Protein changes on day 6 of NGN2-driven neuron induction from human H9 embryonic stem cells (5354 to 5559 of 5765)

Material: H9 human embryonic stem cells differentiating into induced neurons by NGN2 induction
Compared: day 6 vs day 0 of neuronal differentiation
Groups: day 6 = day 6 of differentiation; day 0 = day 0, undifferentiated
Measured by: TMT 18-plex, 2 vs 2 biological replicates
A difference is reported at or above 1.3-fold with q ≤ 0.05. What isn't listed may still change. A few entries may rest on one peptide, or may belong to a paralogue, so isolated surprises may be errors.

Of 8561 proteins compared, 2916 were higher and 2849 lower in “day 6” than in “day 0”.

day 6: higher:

| gene | accession | protein | fold change |
| --- | --- | --- | --- |
| KGD4 | P82909 | Alpha-ketoglutarate dehydrogenase component 4 | 1.4× |
| SKIC3 | Q6PGP7 | Superkiller complex protein 3 | 1.4× |
| EPC2 | Q52LR7 | Enhancer of polycomb homolog 2 | 1.4× |
| RGL2 | O15211 | Ral guanine nucleotide dissociation stimulator-like 2 | 1.4× |
| SPC25 | Q9HBM1 | Kinetochore protein Spc25 | 1.4× |
| FMNL3 | Q8IVF7 | Formin-like protein 3 | 1.4× |
| GSS | P48637 | Glutathione synthetase | 1.4× |
| COG3 | Q96JB2 | Conserved oligomeric Golgi complex subunit 3 | 1.4× |
| NDUFA9 | Q16795 | NADH dehydrogenase [ubiquinone] 1 alpha subcomplex subunit 9, mitochondrial | 1.4× |
| KAT5 | Q92993 | Histone acetyltransferase KAT5 | 1.4× |
| RPRD2 | Q5VT52 | Regulation of nuclear pre-mRNA domain-containing protein 2 | 1.4× |
| ATP1A4 | Q13733 | Sodium/potassium-transporting ATPase subunit alpha-4 | 1.4× |
| CNTROB | Q8N137 | Centrobin | 1.4× |
| EDIL3 | O43854 | EGF-like repeat and discoidin I-like domain-containing protein 3 | 1.4× |
| ERI3 | O43414 | ERI1 exoribonuclease 3 | 1.4× |
| SCRN2 | Q96FV2 | Secernin-2 | 1.4× |
| SGCB | Q16585 | Beta-sarcoglycan | 1.4× |
| COX6C | P09669 | Cytochrome c oxidase subunit 6C | 1.4× |
| RTRAF | Q9Y224 | RNA transcription, translation and transport factor protein | 1.4× |
| IGFBP3 | P17936 | Insulin-like growth factor-binding protein 3 | 1.4× |
| ILVBL | A1L0T0 | 2-hydroxyacyl-CoA lyase 2 | 1.4× |
| PPOX | P50336 | Protoporphyrinogen oxidase | 1.4× |
| DNAJB2 | P25686 | DnaJ homolog subfamily B member 2 | 1.4× |
| FAM50A | Q14320 | Protein FAM50A | 1.4× |
| AP4B1 | Q9Y6B7 | AP-4 complex subunit beta-1 | 1.4× |
| IFFO1 | Q0D2I5 | Non-homologous end joining factor IFFO1 | 1.4× |
| NCBP3 | Q53F19 | Nuclear cap-binding protein subunit 3 | 1.4× |
| KCTD15 | Q96SI1 | BTB/POZ domain-containing protein KCTD15 | 1.4× |
| TUSC3 | Q13454 | Dolichyl-diphosphooligosaccharide--protein glycosyltransferase subunit TUSC3 | 1.4× |
| RAB2B | Q8WUD1 | Ras-related protein Rab-2B | 1.4× |
| GLT8D1 | Q68CQ7 | Glycosyltransferase 8 domain-containing protein 1 | 1.4× |
| RCCD1 | A6NED2 | RCC1 domain-containing protein 1 | 1.4× |
| TMED9 | Q9BVK6 | Transmembrane emp24 domain-containing protein 9 | 1.4× |
| BACH1 | O14867 | Transcription regulator protein BACH1 | 1.4× |
| PNPLA4 | P41247 | Patatin-like phospholipase domain-containing protein 4 | 1.4× |
| SENP1 | Q9P0U3 | Sentrin-specific protease 1 | 1.4× |
| MLXIP | Q9HAP2 | MLX-interacting protein | 1.4× |
| EXOC5 | O00471 | Exocyst complex component 5 | 1.4× |
| RHOB | P62745 | Rho-related GTP-binding protein RhoB | 1.4× |
| PTPN9 | P43378 | Tyrosine-protein phosphatase non-receptor type 9 | 1.4× |
| GLB1 | P16278 | Beta-galactosidase | 1.4× |
| NAPEPLD | Q6IQ20 | N-acyl-phosphatidylethanolamine-hydrolyzing phospholipase D | 1.4× |
| MAP3K2 | Q9Y2U5 | Mitogen-activated protein kinase kinase kinase 2 | 1.4× |
| ZSCAN26 | Q16670 | Zinc finger and SCAN domain-containing protein 26 | 1.4× |
| ERAP1 | Q9NZ08 | Endoplasmic reticulum aminopeptidase 1 | 1.4× |
| PPIP5K2 | O43314 | Inositol hexakisphosphate and diphosphoinositol-pentakisphosphate kinase 2 | 1.4× |
| MED7 | O43513 | Mediator of RNA polymerase II transcription subunit 7 | 1.4× |
| PBX1 | P40424 | Pre-B-cell leukemia transcription factor 1 | 1.4× |
| KCTD1 | A0A2U3U043 | Isoform of Q719H9, BTB/POZ domain-containing protein KCTD1 | 1.4× |
| MED14 | O60244 | Mediator of RNA polymerase II transcription subunit 14 | 1.4× |
| KMT2C | Q8NEZ4 | Histone-lysine N-methyltransferase 2C | 1.4× |
| PIGS | Q96S52 | GPI-anchor transamidase component PIGS | 1.4× |
| ING3 | Q9NXR8 | Inhibitor of growth protein 3 | 1.4× |
| LAMTOR3 | Q9UHA4 | Ragulator complex protein LAMTOR3 | 1.4× |
| PIGT | Q969N2 | GPI-anchor transamidase component PIGT | 1.4× |
| MED27 | Q6P2C8 | Mediator of RNA polymerase II transcription subunit 27 | 1.4× |
| NCDN | Q9UBB6 | Neurochondrin | 1.4× |
| ACSL1 | P33121 | Long-chain-fatty-acid--CoA ligase 1 | 1.4× |
| PPM1F | P49593 | Protein phosphatase 1F | 1.4× |
| HAUS7 | Q99871 | HAUS augmin-like complex subunit 7 | 1.4× |
| MADD | Q8WXG6 | MAP kinase-activating death domain protein | 1.4× |
| WWC3 | Q9ULE0 | Protein WWC3 | 1.4× |
| PTPRE | P23469 | Receptor-type tyrosine-protein phosphatase epsilon | 1.4× |
| PRRC2B | Q5JSZ5 | Protein PRRC2B | 1.4× |
| RHOA | P61586 | Transforming protein RhoA | 1.4× |
| LHPP | Q9H008 | Phospholysine phosphohistidine inorganic pyrophosphate phosphatase | 1.4× |
| TVP23C | Q96ET8 | Golgi apparatus membrane protein TVP23 homolog C | 1.4× |
| TMEM179 | Q6ZVK1 | Transmembrane protein 179 | 1.4× |
| VPS33B | Q9H267 | Vacuolar protein sorting-associated protein 33B | 1.4× |
| BAP1 | Q92560 | Ubiquitin carboxyl-terminal hydrolase BAP1 | 1.4× |
| ASL | P04424 | Argininosuccinate lyase | 1.4× |
| PPP1R11 | O60927 | E3 ubiquitin-protein ligase PPP1R11 | 1.4× |
| PLA2G15 | Q8NCC3 | Lysosomal phospholipase A and acyltransferase | 1.4× |
| SUOX | P51687 | Sulfite oxidase, mitochondrial | 1.4× |
| TMEM70 | Q9BUB7 | Transmembrane protein 70, mitochondrial | 1.4× |
| NR6A1 | Q15406 | Nuclear receptor subfamily 6 group A member 1 | 1.4× |
| MON2 | Q7Z3U7 | Protein MON2 homolog | 1.4× |
| EXOC6 | Q8TAG9 | Exocyst complex component 6 | 1.4× |
| ZFYVE19 | Q96K21 | Abscission/NoCut checkpoint regulator | 1.4× |
| TET1 | Q8NFU7 | Methylcytosine dioxygenase TET1 | 1.4× |
| OGDH | Q02218 | 2-oxoglutarate dehydrogenase complex component E1 | 1.4× |
| NFKBIE | O00221 | NF-kappa-B inhibitor epsilon | 1.4× |
| AGRN | O00468 | Agrin | 1.4× |
| SLC6A17 | Q9H1V8 | Sodium-dependent neutral amino acid transporter SLC6A17 | 1.4× |
| UCHL3 | P15374 | Ubiquitin carboxyl-terminal hydrolase isozyme L3 | 1.3× |
| MRTFA | A0A499FIJ6 | Isoform of Q969V6, Myocardin-related transcription factor A | 1.3× |
| SMURF2 | Q9HAU4 | E3 ubiquitin-protein ligase SMURF2 | 1.3× |
| WDFY3 | Q8IZQ1 | WD repeat and FYVE domain-containing protein 3 | 1.3× |
| PTPRU | Q92729 | Receptor-type tyrosine-protein phosphatase U | 1.3× |
| TBC1D10B | Q4KMP7 | TBC1 domain family member 10B | 1.3× |
| BCAS2 | O75934 | Pre-mRNA-splicing factor SPF27 | 1.3× |
| RWDD1 | Q9H446 | RWD domain-containing protein 1 | 1.3× |
| KIAA1549L | Q6ZVL6 | UPF0606 protein KIAA1549L | 1.3× |
| TCTN3 | Q6NUS6 | Tectonic-3 | 1.3× |
| SNTB2 | Q13425 | Beta-2-syntrophin | 1.3× |
| MOCS3 | O95396 | Adenylyltransferase and sulfurtransferase MOCS3 | 1.3× |
| STAM2 | O75886 | Signal transducing adapter molecule 2 | 1.3× |
| AGK | Q53H12 | Acylglycerol kinase, mitochondrial | 1.3× |
| ABL1 | P00519 | Tyrosine-protein kinase ABL1 | 1.3× |
| DCTD | P32321 | Deoxycytidylate deaminase | 1.3× |
| STRN3 | Q13033 | Striatin-3 | 1.3× |
| RIPOR3 | Q96MK2 | RIPOR family member 3 | 1.3× |
| VPS33A | Q96AX1 | Vacuolar protein sorting-associated protein 33A | 1.3× |

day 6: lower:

| gene name | accession | description | fold change |
| --- | --- | --- | --- |
| ERMP1 | Q7Z2K6 | Endoplasmic reticulum metallopeptidase 1 | 1.3× |
| LIMK2 | P53671 | LIM domain kinase 2 | 1.3× |
| POLR3K | Q9Y2Y1 | DNA-directed RNA polymerase III subunit RPC10 | 1.3× |
| COASY | Q13057 | Bifunctional coenzyme A synthase | 1.3× |
| ZWILCH | Q9H900 | Protein zwilch homolog | 1.3× |
| HASPIN | Q8TF76 | Serine/threonine-protein kinase haspin | 1.3× |
| SDE2 | Q6IQ49 | Splicing regulator SDE2 | 1.3× |
| CTDP1 | Q9Y5B0 | RNA polymerase II subunit A C-terminal domain phosphatase | 1.3× |
| SRSF11 | Q05519 | Serine/arginine-rich splicing factor 11 | 1.3× |
| SLC31A1 | O15431 | High affinity copper uptake protein 1 | 1.3× |
| EIF6 | P56537 | Eukaryotic translation initiation factor 6 | 1.3× |
| SETD3 | Q86TU7 | Actin-histidine N-methyltransferase | 1.3× |
| TOR1AIP2 | Q8NFQ8 | Torsin-1A-interacting protein 2 | 1.3× |
| RANGRF | Q9HD47 | Ran guanine nucleotide release factor | 1.3× |
| CIP2A | Q8TCG1 | Protein CIP2A | 1.3× |
| ABHD17C | Q6PCB6 | Alpha/beta hydrolase domain-containing protein 17C | 1.3× |
| B4GAT1 | O43505 | Beta-1,4-glucuronyltransferase 1 | 1.3× |
| TSC22D1 | Q15714 | TSC22 domain family protein 1 | 1.3× |
| DNAJC16 | Q9Y2G8 | DnaJ homolog subfamily C member 16 | 1.3× |
| SLC20A2 | Q08357 | Sodium-dependent phosphate transporter 2 | 1.3× |
| HAUS8 | Q9BT25 | HAUS augmin-like complex subunit 8 | 1.3× |
| PRRG1 | O14668 | Transmembrane gamma-carboxyglutamic acid protein 1 | 1.3× |
| DCLK1 | O15075 | Serine/threonine-protein kinase DCLK1 | 1.3× |
| EXOSC3 | Q9NQT5 | Exosome complex component RRP40 | 1.3× |
| BAZ1B | Q9UIG0 | Tyrosine-protein kinase BAZ1B | 1.3× |
| DNAJA1 | P31689 | DnaJ homolog subfamily A member 1 | 1.3× |
| GINS1 | Q14691 | DNA replication complex GINS protein PSF1 | 1.3× |
| MRPL49 | Q13405 | Large ribosomal subunit protein mL49 | 1.3× |
| TRIM28 | Q13263 | Transcription intermediary factor 1-beta | 1.3× |
| XRCC1 | P18887 | DNA repair protein XRCC1 | 1.3× |
| BAZ1A | Q9NRL2 | Bromodomain adjacent to zinc finger domain protein 1A | 1.3× |
| PBRM1 | Q86U86 | Protein polybromo-1 | 1.3× |
| USP16 | Q9Y5T5 | Ubiquitin carboxyl-terminal hydrolase 16 | 1.3× |
| ARHGAP11A | Q6P4F7 | Rho GTPase-activating protein 11A | 1.3× |
| YTHDF1 | Q9BYJ9 | YTH domain-containing family protein 1 | 1.3× |
| DPP3 | Q9NY33 | Dipeptidyl peptidase 3 | 1.3× |
| EMSY | Q7Z589 | BRCA2-interacting transcriptional repressor EMSY | 1.3× |
| MRPS2 | Q9Y399 | Small ribosomal subunit protein uS2m | 1.3× |
| GARS1 | P41250 | Glycine--tRNA ligase | 1.3× |
| COP1 | Q8NHY2 | E3 ubiquitin-protein ligase COP1 | 1.3× |
| RASA3 | Q14644 | Ras GTPase-activating protein 3 | 1.3× |
| PELO | Q9BRX2 | Protein pelota homolog | 1.3× |
| SLC4A2 | P04920 | Anion exchange protein 2 | 1.3× |
| EDRF1 | Q3B7T1 | Erythroid differentiation-related factor 1 | 1.3× |
| PRIM2 | P49643 | DNA primase large subunit | 1.3× |
| RTF2 | Q9BY42 | Replication termination factor 2 | 1.3× |
| CHKA | P35790 | Choline kinase alpha | 1.3× |
| ZCCHC3 | Q9NUD5 | Zinc finger CCHC domain-containing protein 3 | 1.3× |
| DDX19B | Q9UMR2 | ATP-dependent RNA helicase DDX19B | 1.3× |
| DDX23 | Q9BUQ8 | Probable ATP-dependent RNA helicase DDX23 | 1.3× |
| ALDH18A1 | P54886 | Delta-1-pyrroline-5-carboxylate synthase | 1.3× |
| ACIN1 | E7EQT4 | Isoform of Q9UKV3, Apoptotic chromatin condensation inducer in the nucleus | 1.3× |
| MRPL17 | Q9NRX2 | Large ribosomal subunit protein bL17m | 1.3× |
| AHI1 | Q8N157 | Jouberin | 1.3× |
| GRK3 | P35626 | G protein-coupled receptor kinase 3 | 1.3× |
| MRPL42 | Q9Y6G3 | Large ribosomal subunit protein mL42 | 1.3× |
| RASA2 | Q15283 | Ras GTPase-activating protein 2 | 1.3× |
| TRMU | O75648 | Mitochondrial tRNA-specific 2-thiouridylase 1 | 1.3× |
| EDC3 | Q96F86 | Enhancer of mRNA-decapping protein 3 | 1.3× |
| MCAT | Q8IVS2 | Malonyl-CoA-acyl carrier protein transacylase, mitochondrial | 1.3× |
| ATG3 | Q9NT62 | Ubiquitin-like-conjugating enzyme ATG3 | 1.3× |
| POLR2E | P19388 | DNA-directed RNA polymerases I, II, and III subunit RPABC1 | 1.3× |
| EGFR | P00533 | Epidermal growth factor receptor | 1.3× |
| RPN2 | P04844 | Dolichyl-diphosphooligosaccharide--protein glycosyltransferase subunit 2 | 1.3× |
| ARMT1 | Q9H993 | Damage-control phosphatase ARMT1 | 1.3× |
| RIC8B | Q9NVN3 | Chaperone Ric-8B | 1.3× |
| VCP | P55072 | Transitional endoplasmic reticulum ATPase | 1.3× |
| MOCS1 | Q9NZB8 | Molybdenum cofactor biosynthesis protein 1 | 1.3× |
| B4GALNT4 | Q76KP1 | N-acetyl-beta-glucosaminyl-glycoprotein 4-beta-N-acetylgalactosaminyltransferase 1 | 1.3× |
| CNK3/IPCEF1 | G9CGD6 | CNK3/IPCEF1 fusion protein | 1.3× |
| ARHGAP31 | Q2M1Z3 | Rho GTPase-activating protein 31 | 1.3× |
| CSNK1G3 | Q9Y6M4 | Casein kinase I isoform gamma-3 | 1.3× |
| BRD2 | P25440 | Bromodomain-containing protein 2 | 1.3× |
| RSF1 | Q96T23 | Remodeling and spacing factor 1 | 1.3× |
| MCM2 | P49736 | DNA replication licensing factor MCM2 | 1.3× |
| CCDC43 | Q96MW1 | Coiled-coil domain-containing protein 43 | 1.3× |
| AUP1 | Q9Y679 | Lipid droplet-regulating VLDL assembly factor AUP1 | 1.3× |
| SNTA1 | Q13424 | Alpha-1-syntrophin | 1.3× |
| METTL13 | Q8N6R0 | eEF1A lysine and N-terminal methyltransferase | 1.3× |
| USP24 | Q9UPU5 | Ubiquitin carboxyl-terminal hydrolase 24 | 1.3× |
| ADD3 | Q9UEY8 | Gamma-adducin | 1.3× |
| CUL1 | Q13616 | Cullin-1 | 1.3× |
| GPATCH1 | Q9BRR8 | G patch domain-containing protein 1 | 1.3× |
| ATXN7L1 | Q9ULK2 | Ataxin-7-like protein 1 | 1.3× |
| ATR | Q13535 | Serine/threonine-protein kinase ATR | 1.3× |
| HEATR5A | Q86XA9 | HEAT repeat-containing protein 5A | 1.3× |
| MRPL20 | Q9BYC9 | Large ribosomal subunit protein bL20m | 1.3× |
| ZC3H18 | Q86VM9 | Zinc finger CCCH domain-containing protein 18 | 1.3× |
| ANAPC5 | Q9UJX4 | Anaphase-promoting complex subunit 5 | 1.3× |
| PHLPP2 | Q6ZVD8 | PH domain leucine-rich repeat-containing protein phosphatase 2 | 1.3× |
| PPIL2 | Q13356 | RING-type E3 ubiquitin-protein ligase PPIL2 | 1.3× |
| SOX12 | O15370 | Transcription factor SOX-12 | 1.3× |
| ZFPL1 | O95159 | Zinc finger protein-like 1 | 1.3× |
| IRS2 | Q9Y4H2 | Insulin receptor substrate 2 | 1.3× |
| EXOSC2 | Q13868 | Exosome complex component RRP4 | 1.3× |
| CCDC51 | Q96ER9 | Mitochondrial potassium channel | 1.3× |
| NDUFB1 | O75438 | NADH dehydrogenase [ubiquinone] 1 beta subcomplex subunit 1 | 1.3× |
| SAC3D1 | A6NKF1 | SAC3 domain-containing protein 1 | 1.3× |
| ANKRD39 | Q53RE8 | Ankyrin repeat domain-containing protein 39 | 1.3× |
| FHDC1 | Q9C0D6 | FH2 domain-containing protein 1 | 1.3× |
| ZNF292 | O60281 | Zinc finger protein 292 | 1.3× |
| PRPF18 | Q99633 | Pre-mRNA-splicing factor 18 | 1.3× |
| POLD3 | Q15054 | DNA polymerase delta subunit 3 | 1.3× |